XP_001924714.2 GTP:AMP phosphotransferase AK3, mitochondrial isoform X1, Sus scrofa

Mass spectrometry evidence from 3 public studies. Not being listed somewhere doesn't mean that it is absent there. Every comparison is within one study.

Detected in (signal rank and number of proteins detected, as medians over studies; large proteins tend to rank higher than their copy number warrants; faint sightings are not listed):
- heart	#500 of 1300 (2 studies, 360 to 640)
- skeletal muscle	#1000 of 1400 (1 study)

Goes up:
- satellite cells isolated from skeletal muscle of 3-day-old pigs and expanded in culture; differentiated vs proliferating, DMD: 2.2x (n=4)